Zea mays LOC103647754 (Peptidyl-prolyl cis-trans isomerase CYP37 chloroplastic)

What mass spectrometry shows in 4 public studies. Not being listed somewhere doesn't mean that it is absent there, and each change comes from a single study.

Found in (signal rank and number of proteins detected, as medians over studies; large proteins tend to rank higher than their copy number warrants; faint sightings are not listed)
  leaf | no. 340 of 1500 (2 studies, 320 to 370)
  leaf (Zea mays with Bipolaris maydis) | no. 380 of 680 (1 study)

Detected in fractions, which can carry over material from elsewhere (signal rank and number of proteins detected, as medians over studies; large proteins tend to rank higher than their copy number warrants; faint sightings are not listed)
  leaf, depleted of abundant proteins | no. 340 of 2100 (1 study)